== NRP1 – neuropilin 1, Equus caballus ==

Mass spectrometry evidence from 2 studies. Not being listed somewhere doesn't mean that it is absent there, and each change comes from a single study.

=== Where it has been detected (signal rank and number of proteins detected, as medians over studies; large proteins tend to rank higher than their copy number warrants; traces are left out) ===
- right ventricle | #1800 of 4600 (1 study)
- right atrium | #1900 of 4800 (1 study)
- left atrium | #1800 of 4500 (1 study)
- left ventricle | #2000 of 4500 (1 study)
- superficial digital flexor tendon | #2500 of 4600 (1 study)
- deep digital flexor tendon | #2600 of 3900 (1 study)
- common digital extensor tendon | #2600 of 3800 (1 study)